xylF (D-xylose transport system substrate-binding protein) in Rhizobium favelukesii

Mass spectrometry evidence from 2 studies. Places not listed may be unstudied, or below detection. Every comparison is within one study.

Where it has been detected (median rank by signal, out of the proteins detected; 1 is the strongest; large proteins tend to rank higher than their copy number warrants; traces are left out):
- cultured cells — rank 67 of 3300 (1 study)

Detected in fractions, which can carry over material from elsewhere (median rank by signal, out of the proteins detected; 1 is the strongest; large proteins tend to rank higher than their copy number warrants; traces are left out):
- cultured cells, culture medium — rank 12 of 1000 (1 study)
- cultured cells, cytosol — rank 380 of 1800 (1 study)